Title: Salmo salar Septin (LOC106582140)

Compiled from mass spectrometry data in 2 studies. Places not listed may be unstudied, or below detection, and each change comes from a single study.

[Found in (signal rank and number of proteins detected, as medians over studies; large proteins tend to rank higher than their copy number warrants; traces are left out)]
skin mucus — no. 360 of 860 (1 study)
optic tectum — no. 2000 of 9400 (1 study)
medulla oblongata — no. 2000 of 9100 (1 study)
telencephalon — no. 2100 of 9700 (1 study)
cerebellum — no. 2200 of 9300 (1 study)
pituitary gland — no. 3000 of 9400 (1 study)